== Protein composition of human temporal cortex grey matter from non-demented donors (1 to 266 of 4257) ==

Grey matter from the superior, middle or inferior temporal gyrus of people who died without dementia was cut from frozen post-mortem sections by laser microdissection. It was analysed by label-free data-independent mass spectrometry. These donors served as age- and sex-matched controls for a study of semantic dementia.

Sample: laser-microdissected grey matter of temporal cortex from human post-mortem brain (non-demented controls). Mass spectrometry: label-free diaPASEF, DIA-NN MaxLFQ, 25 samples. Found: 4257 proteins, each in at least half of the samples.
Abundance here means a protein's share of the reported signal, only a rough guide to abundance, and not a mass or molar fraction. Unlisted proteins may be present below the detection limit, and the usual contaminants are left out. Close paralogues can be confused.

Myelin proteolipid protein (PLP1): 22000 ppm; Tubulin alpha-1C chain (TUBA1C): 19000 ppm; Tubulin alpha-4A chain (TUBA4A): 15000 ppm; Thy-1 membrane glycoprotein (THY1): 14000 ppm; Guanine nucleotide-binding protein G(I)/G(S)/G(T) subunit beta-1 (GNB1/GNB4): 10000 ppm; Guanine nucleotide-binding protein G(o) subunit alpha (GNAO1): 10000 ppm; Syntaxin-binding protein 1 (STXBP1): 8800 ppm; ATP synthase F(1) complex subunit alpha, mitochondrial (ATP5F1A): 8500 ppm; 14-3-3 protein zeta/delta (YWHAZ): 8300 ppm; Creatine kinase B-type (CKB): 7700 ppm; Calcium/calmodulin-dependent protein kinase type II subunit alpha (CAMK2A): 7400 ppm; Ras-related protein Rab-3A (RAB3A): 7300 ppm.
ADP/ATP translocase 2 (SLC25A5/SLC25A4/SLC25A6/…): 7200 ppm; Cytochrome c oxidase subunit 2 (MT-CO2): 7000 ppm; Tubulin alpha chain-like 3 (TUBAL3/TUBA4A/TUBA1C/…): 6500 ppm; Ubiquitin carboxyl-terminal hydrolase isozyme L1 (UCHL1): 6200 ppm; 14-3-3 protein gamma (YWHAG): 6100 ppm; Sodium/potassium-transporting ATPase subunit beta-1 (ATP1B1): 6100 ppm; Aspartate aminotransferase, mitochondrial (GOT2): 6000 ppm; Tubulin beta-2A chain (TUBB2A/TUBB2B): 5800 ppm; Sodium/potassium-transporting ATPase subunit alpha-1 (ATP1A1): 5700 ppm; ATP synthase F(1) complex subunit beta, mitochondrial (ATP5F1B): 5700 ppm; Synaptogyrin-1 (SYNGR1): 5600 ppm; Solute carrier family 25 member 3 (SLC25A3): 5600 ppm.
Vesicle-fusing ATPase (NSF): 5500 ppm; Neuronal membrane glycoprotein M6-a (GPM6A): 5300 ppm; Malate dehydrogenase, cytoplasmic (MDH1): 5300 ppm; 2',3'-cyclic-nucleotide 3'-phosphodiesterase (CNP): 5300 ppm; Synaptosomal-associated protein 25 (SNAP25): 5100 ppm; L-lactate dehydrogenase B chain (LDHB): 5000 ppm; Clathrin heavy chain 1 (CLTC): 4800 ppm; Non-selective voltage-gated ion channel VDAC2 (VDAC2): 4700 ppm; Syntaxin-1B (STX1B): 4600 ppm; Hemoglobin subunit beta (HBB): 4600 ppm; Elongation factor 1-alpha 2 (EEF1A2): 4500 ppm; Glial fibrillary acidic protein (GFAP): 4500 ppm.
Hexokinase-1 (HK1): 4300 ppm; Neural cell adhesion molecule 1 (NCAM1): 4300 ppm; Actin, cytoplasmic 1 (ACTB/ACTG1): 4200 ppm; Pyruvate kinase PKM (PKM): 4100 ppm; Non-selective voltage-gated ion channel VDAC1 (VDAC1): 4100 ppm; V-type proton ATPase subunit d 1 (ATP6V0D1): 4100 ppm; V-type proton ATPase 116 kDa subunit a 1 (ATP6V0A1): 4100 ppm; Dynamin-1 (DNM1): 4000 ppm; Neurofilament light polypeptide (NEFL): 3900 ppm; Tubulin beta-4A chain (TUBB4A): 3800 ppm; Synaptogyrin-3 (SYNGR3): 3800 ppm; Leukocyte surface antigen CD47 (CD47): 3700 ppm.
Spectrin alpha chain, non-erythrocytic 1 (SPTAN1): 3700 ppm; Synaptotagmin-1 (SYT1): 3600 ppm; Glyceraldehyde-3-phosphate dehydrogenase (GAPDH): 3500 ppm; Heat shock cognate 71 kDa protein (HSPA8): 3400 ppm; Non-selective voltage-gated ion channel VDAC3 (VDAC3): 3300 ppm; L-lactate dehydrogenase A chain (LDHA): 3300 ppm; Synaptophysin (SYP): 3200 ppm; Endophilin-A2 (SH3GL1/SH3GL2): 3200 ppm; Dihydropyrimidinase-related protein 2 (DPYSL2): 3100 ppm; Spectrin beta chain, non-erythrocytic 1 (SPTBN1): 3100 ppm; Cytochrome c oxidase subunit 4 isoform 1, mitochondrial (COX4I1): 3100 ppm; ADP/ATP translocase 1 (SLC25A4): 3000 ppm.
Creatine kinase U-type, mitochondrial (CKMT1A): 2900 ppm; Heat shock protein HSP 90-alpha (HSP90AA1): 2900 ppm; 14-3-3 protein beta/alpha (YWHAB): 2900 ppm; Sodium/potassium-transporting ATPase subunit alpha-3 (ATP1A3): 2800 ppm; Alpha-internexin (INA): 2800 ppm; Receptor-type tyrosine-protein phosphatase zeta (PTPRZ1): 2600 ppm; Citrate synthase, mitochondrial (CS): 2600 ppm; ATP synthase F(1) complex subunit gamma, mitochondrial (ATP5F1C): 2600 ppm; Glucose-6-phosphate isomerase (GPI): 2600 ppm; Synapsin-1 (SYN1): 2500 ppm; 14-3-3 protein epsilon (YWHAE): 2500 ppm; AP-2 complex subunit sigma (AP2S1): 2500 ppm.
Neuroplastin (NPTN): 2500 ppm; Contactin-1 (CNTN1): 2400 ppm; Beta-actin-like protein 2 (ACTBL2): 2400 ppm; Protein phosphatase 3 catalytic subunit alpha (PPP3CA): 2400 ppm; Ras-related C3 botulinum toxin substrate 1 (RAC1): 2300 ppm; Heterogeneous nuclear ribonucleoproteins A2/B1 (HNRNPA2B1): 2300 ppm; Tenascin-R (TNR): 2300 ppm; Fructose-bisphosphate aldolase A (ALDOA): 2300 ppm; Histone H4 (H4C1): 2300 ppm; Versican core protein (VCAN): 2300 ppm; 14-3-3 protein eta (YWHAH): 2200 ppm; Aspartate aminotransferase, cytoplasmic (GOT1): 2200 ppm.
POTE ankyrin domain family member F (POTEF/POTEJ/ACTB/…): 2000 ppm; Hemoglobin subunit delta (HBD/HBB): 2000 ppm; Myelin basic protein (MBP): 1900 ppm; Ras-related C3 botulinum toxin substrate 2 (RAC2/RAC3/RAC1): 1900 ppm; Neurofilament medium polypeptide (NEFM): 1900 ppm; Ubiquitin thioesterase OTUB1 (OTUB1): 1900 ppm; ATP synthase F(0) complex subunit g, mitochondrial (ATP5MG): 1900 ppm; Prohibitin 1 (PHB1): 1900 ppm; Clathrin heavy chain 2 (CLTCL1/CLTC): 1900 ppm; Rab GDP dissociation inhibitor alpha (GDI1): 1900 ppm; AP-2 complex subunit mu (AP2M1): 1900 ppm; Guanine nucleotide-binding protein G(i) subunit alpha-2 (GNAI2): 1900 ppm.
Glutamate dehydrogenase 1, mitochondrial (GLUD1/GLUD2): 1900 ppm; Tubulin polymerization-promoting protein (TPPP): 1800 ppm; Microtubule-associated protein 2 (MAP2): 1800 ppm; Proline-rich transmembrane protein 2 (PRRT2): 1800 ppm; Aconitate hydratase, mitochondrial (ACO2): 1800 ppm; V-type proton ATPase catalytic subunit A (ATP6V1A): 1800 ppm; 60 kDa heat shock protein, mitochondrial (HSPD1): 1800 ppm; Neuronal growth regulator 1 (NEGR1): 1800 ppm; V-type proton ATPase subunit H (ATP6V1H): 1700 ppm; ADP/ATP translocase 3 (SLC25A6): 1700 ppm; Endophilin-A1 (SH3GL2): 1700 ppm; Tubulin beta-4B chain (TUBB4B/TUBB2A/TUBB2B): 1700 ppm.
Neurofascin (NFASC): 1700 ppm; Polyubiquitin-B (UBB/UBC/RPS27A/…): 1700 ppm; Heat shock 70 kDa protein 12A (HSPA12A): 1700 ppm; Tyrosine-protein phosphatase non-receptor type substrate 1 (SIRPA): 1600 ppm; Sodium/potassium-transporting ATPase subunit alpha-2 (ATP1A2): 1600 ppm; Beta-adducin (ADD2): 1600 ppm; Cofilin-1 (CFL1): 1600 ppm; Syntaxin-1A (STX1A): 1600 ppm; Alpha-adducin (ADD1): 1600 ppm; Amphiphysin (AMPH): 1600 ppm; Hemoglobin subunit alpha (HBA1): 1600 ppm; Thioredoxin-dependent peroxide reductase, mitochondrial (PRDX3): 1600 ppm.
Mitogen-activated protein kinase 1 (MAPK1): 1600 ppm; Immunoglobulin superfamily member 8 (IGSF8): 1600 ppm; Annexin A6 (ANXA6): 1600 ppm; Heat shock protein HSP 90-beta (HSP90AB1): 1600 ppm; AP-2 complex subunit beta (AP2B1): 1500 ppm; Malate dehydrogenase, mitochondrial (MDH2): 1500 ppm; Mitochondrial glutamate carrier 2 (SLC25A18/SLC25A22): 1500 ppm; Guanine nucleotide-binding protein G(i) subunit alpha-1 (GNAI1): 1500 ppm; Elongation factor Tu, mitochondrial (TUFM): 1500 ppm; Protein kinase C and casein kinase substrate in neurons protein 1 (PACSIN1): 1500 ppm; Septin-7 (SEPTIN7): 1500 ppm; Mitochondrial 2-oxoglutarate/malate carrier protein (SLC25A11): 1500 ppm.
Cytosolic acyl coenzyme A thioester hydrolase (ACOT7): 1500 ppm; Reticulon-1 (RTN1): 1500 ppm; Cathepsin D (CTSD): 1400 ppm; Cytochrome c oxidase subunit NDUFA4 (NDUFA4): 1400 ppm; Ras-related protein Rab-2A (RAB2A/RAB2B): 1400 ppm; Glycogen phosphorylase, brain form (PYGB): 1400 ppm; Cell adhesion molecule 2 (CADM2): 1400 ppm; Vesicular glutamate transporter 1 (SLC17A7): 1300 ppm; Histone H2B type 1-K (H2BC12/H2BC12L/H2BC5/…): 1300 ppm; Glutaminase kidney isoform, mitochondrial (GLS): 1300 ppm; V-type proton ATPase subunit S1 (ATP6AP1): 1300 ppm; Microtubule-associated protein 1B (MAP1B): 1300 ppm.
Band 4.1-like protein 3 (EPB41L3): 1300 ppm; Synaptic vesicle glycoprotein 2B (SV2B): 1300 ppm; Cytochrome b-c1 complex subunit 1, mitochondrial (UQCRC1): 1300 ppm; Excitatory amino acid transporter 1 (SLC1A3): 1300 ppm; Prohibitin-2 (PHB2): 1300 ppm; Fructose-bisphosphate aldolase C (ALDOC): 1300 ppm; Excitatory amino acid transporter 2 (SLC1A2): 1300 ppm; Beta-soluble NSF attachment protein (NAPB): 1300 ppm; Pyridoxal kinase (PDXK): 1200 ppm; Adenylyl cyclase-associated protein 1 (CAP1): 1200 ppm; Destrin (DSTN): 1200 ppm; Synapsin-2 (SYN2): 1200 ppm.
Reticulon-3 (RTN3): 1200 ppm; Heat shock protein 75 kDa, mitochondrial (TRAP1): 1200 ppm; Basigin (BSG): 1200 ppm; Synaptic vesicle glycoprotein 2A (SV2A): 1200 ppm; Stress-70 protein, mitochondrial (HSPA9): 1200 ppm; Clathrin coat assembly protein AP180 (SNAP91): 1200 ppm; ATP synthase F(0) complex subunit f, mitochondrial (ATP5MF): 1200 ppm; Ras-related protein Rab-7a (RAB7A): 1100 ppm; Ketimine reductase mu-crystallin (CRYM): 1100 ppm; Neuronal-specific septin-3 (SEPTIN3): 1100 ppm; Cell adhesion molecule 3 (CADM3): 1100 ppm; Protein NDRG2 (NDRG2): 1100 ppm.
Coronin-1A (CORO1A): 1100 ppm; ATP synthase peripheral stalk subunit b, mitochondrial (ATP5PB): 1100 ppm; Serine/threonine-protein phosphatase 2A 65 kDa regulatory subunit A alpha isoform (PPP2R1A): 1100 ppm; Electrogenic aspartate/glutamate antiporter SLC25A12, mitochondrial (SLC25A12): 1100 ppm; Dynamin-1-like protein (DNM1L): 1100 ppm; Phosphoglycerate mutase 2 (PGAM2/PGAM1): 1100 ppm; Atlastin-1 (ATL1): 1100 ppm; Endoplasmin (HSP90B1): 1100 ppm; Ras-related protein Rab-11B (RAB11B): 1100 ppm; Septin-11 (SEPTIN11): 1100 ppm; ADP-ribosylation factor 4 (ARF4/ARF5): 1100 ppm; Tubulin beta-3 chain (TUBB3): 1100 ppm.
Visinin-like protein 1 (VSNL1): 1100 ppm; Band 4.1-like protein 1 (EPB41L1): 1100 ppm; Peroxiredoxin-5, mitochondrial (PRDX5): 1100 ppm; Phosphoglycerate kinase 1 (PGK1): 1000 ppm; ATP synthase peripheral stalk subunit OSCP, mitochondrial (ATP5PO): 1000 ppm; Guanine nucleotide-binding protein G(q) subunit alpha (GNAQ): 1000 ppm; Plasma membrane calcium-transporting ATPase 1 (ATP2B1): 1000 ppm; Ankyrin-2 (ANK2): 1000 ppm; Vacuolar protein sorting-associated protein 35 (VPS35): 1000 ppm; Peptidyl-prolyl cis-trans isomerase A (PPIA): 1000 ppm; Heat shock 70 kDa protein 1-like (HSPA1L): 1000 ppm; CaM kinase-like vesicle-associated protein (CAMKV): 1000 ppm.
ATP synthase peripheral stalk subunit d, mitochondrial (ATP5PD): 1000 ppm; Dihydropyrimidinase-related protein 1 (CRMP1): 990 ppm; V-type proton ATPase subunit B, brain isoform (ATP6V1B2): 990 ppm; MICOS complex subunit MIC60 (IMMT): 990 ppm; Brevican core protein (BCAN): 990 ppm; Neurochondrin (NCDN): 980 ppm; Calcium/calmodulin-dependent protein kinase type II subunit beta (CAMK2B): 970 ppm; ATP-dependent 6-phosphofructokinase, platelet type (PFKP): 970 ppm; Sideroflexin-1 (SFXN1): 970 ppm; Sarcoplasmic/endoplasmic reticulum calcium ATPase 2 (ATP2A2): 960 ppm; Plasma membrane calcium-transporting ATPase 4 (ATP2B4): 960 ppm; Ubiquitin-like modifier-activating enzyme 1 (UBA1): 960 ppm.
Septin-8 (SEPTIN8): 950 ppm; Dynamin-3 (DNM3): 940 ppm; D-3-phosphoglycerate dehydrogenase (PHGDH): 940 ppm; Opioid-binding protein/cell adhesion molecule (OPCML): 940 ppm; Eukaryotic initiation factor 4A-I (EIF4A1/EIF4A2): 930 ppm; Heat shock 70 kDa protein 6 (HSPA6): 910 ppm; AP-2 complex subunit alpha-1 (AP2A1): 910 ppm; NADH-ubiquinone oxidoreductase 75 kDa subunit, mitochondrial (NDUFS1): 910 ppm; Pyruvate dehydrogenase E1 component subunit beta, mitochondrial (PDHB): 900 ppm; Septin-5 (SEPTIN5): 900 ppm; Tubulin alpha-8 chain (TUBA8): 890 ppm; Adenylate kinase isoenzyme 1 (AK1): 880 ppm.
Ras-related protein Rap-2a (RAP2A/RAP2B/RAP2C): 870 ppm; Actin-related protein 2/3 complex subunit 4 (ARPC4): 870 ppm; Aldehyde dehydrogenase, mitochondrial (ALDH2): 870 ppm; Mitochondrial glutamate carrier 1 (SLC25A22): 870 ppm; Vimentin (VIM): 870 ppm; Adenylyl cyclase-associated protein 2 (CAP2): 860 ppm; Sideroflexin-3 (SFXN3): 850 ppm; Ubiquitin-conjugating enzyme E2 N (UBE2N): 850 ppm; V-type proton ATPase subunit E 1 (ATP6V1E1): 850 ppm; NAD(P) transhydrogenase, mitochondrial (NNT): 850 ppm; Histone H3-7 (H3-7): 840 ppm; cAMP-dependent protein kinase catalytic subunit alpha (PRKACA/PRKACB): 840 ppm.
Microtubule-associated protein RP/EB family member 3 (MAPRE3): 830 ppm; Isocitrate dehydrogenase [NADP], mitochondrial (IDH2): 830 ppm; Ras-related protein Rab-35 (RAB35): 820 ppm; Transcriptional activator protein Pur-alpha (PURA): 820 ppm; Mitochondrial carrier homolog 2 (MTCH2): 820 ppm; ATP-dependent 6-phosphofructokinase, muscle type (PFKM): 820 ppm; Dihydrolipoyllysine-residue acetyltransferase component of pyruvate dehydrogenase complex, mitochondrial (DLAT): 820 ppm; Cullin-associated NEDD8-dissociated protein 1 (CAND1): 810 ppm; 14-3-3 protein theta (YWHAQ): 800 ppm; Alpha-soluble NSF attachment protein (NAPA): 800 ppm; Neurocan core protein (NCAN): 790 ppm; Plectin (PLEC): 790 ppm.
Guanine nucleotide-binding protein G(z) subunit alpha (GNAZ): 790 ppm; Guanine nucleotide-binding protein G(s) subunit alpha isoforms XLas (GNAS): 790 ppm; Cytoplasmic dynein 1 heavy chain 1 (DYNC1H1): 780 ppm; NADH dehydrogenase [ubiquinone] 1 alpha subcomplex subunit 13 (NDUFA13): 780 ppm; Calcium/calmodulin-dependent protein kinase type II subunit delta (CAMK2D): 780 ppm; Serine/threonine-protein kinase PAK 1 (PAK1): 770 ppm; Tubulin beta-6 chain (TUBB6): 760 ppm; Transitional endoplasmic reticulum ATPase (VCP): 760 ppm; Profilin-2 (PFN2): 750 ppm; NADH dehydrogenase [ubiquinone] iron-sulfur protein 3, mitochondrial (NDUFS3): 750 ppm; Puromycin-sensitive aminopeptidase (NPEPPS): 750 ppm; Neurotrimin (NTM): 750 ppm.
Succinyl-CoA:3-ketoacid coenzyme A transferase 1, mitochondrial (OXCT1): 740 ppm; Membrane-associated progesterone receptor component 1 (PGRMC1): 740 ppm; NAD-dependent protein deacetylase sirtuin-2 (SIRT2): 740 ppm; Ubiquitin carboxyl-terminal hydrolase 5 (USP5): 730 ppm; Vesicle-associated membrane protein 2 (VAMP2): 730 ppm; Septin-4 (SEPTIN4): 730 ppm; Heat shock 70 kDa protein 1A (HSPA1A/HSPA1B): 720 ppm; Tubulin beta chain (TUBB): 720 ppm; Ganglioside-induced differentiation-associated protein 1 (GDAP1): 720 ppm; Reticulon-4 (RTN4): 720 ppm; Paralemmin-1 (PALM): 710 ppm; NADH dehydrogenase [ubiquinone] 1 beta subcomplex subunit 11, mitochondrial (NDUFB11): 710 ppm.
Transgelin-3 (TAGLN3): 700 ppm; Flotillin-1 (FLOT1): 700 ppm.

Myelin proteolipid protein (PLP1) heads the list, and tubulins, heterotrimeric G-protein subunits and presynaptic vesicle machinery such as STXBP1, RAB3A, SNAP25, syntaxin-1B and synaptotagmin-1 are among the most abundant proteins, as expected for cortical neuropil. Astrocytic GFAP and oligodendrocyte CNP are also prominent. Haemoglobin beta reflects blood retained in the post-mortem tissue.